# tRNA(His) guanylyltransferase (PF3D7_0723000), Plasmodium falciparum [Q8IBM3]

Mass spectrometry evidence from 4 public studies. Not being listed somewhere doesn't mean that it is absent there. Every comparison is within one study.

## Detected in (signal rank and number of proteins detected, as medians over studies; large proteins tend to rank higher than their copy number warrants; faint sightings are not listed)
* stage V gametocytes | no. 1100 of 2300 (1 study)
* cultured cells | no. 1800 of 3800 (2 studies, 1800 to 1900)
* asexual blood stage (Plasmodium falciparum with Homo sapiens) | no. 2500 of 5900 (1 study)
* gametocytes | no. 2900 of 4700 (1 study)